# Klk7, Kallikrein-7, Mus musculus

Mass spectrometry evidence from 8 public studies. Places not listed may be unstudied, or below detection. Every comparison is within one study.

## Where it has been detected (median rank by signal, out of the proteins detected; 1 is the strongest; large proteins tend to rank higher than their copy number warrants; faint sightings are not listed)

back skin dermis	#540 of 1900 (1 study)
skin	#680 of 2700 (3 studies, 670 to 840)
saliva	#810 of 2700 (1 study)
ear dermis	#740 of 2000 (1 study)
forepaw	#1400 of 3500 (1 study)
back skin	#1800 of 3600 (1 study)

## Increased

back skin of adult mice | imiquimod with vehicle gel vs vehicle gel only | 2.4-fold (n=6)

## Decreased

cultured mouse keratinocytes co-cultured with dermal fibroblasts | Foxn1 overexpression vs GFP control, both in normoxia | 2-fold
back skin of mice | old vs young | 1.8-fold (n=4)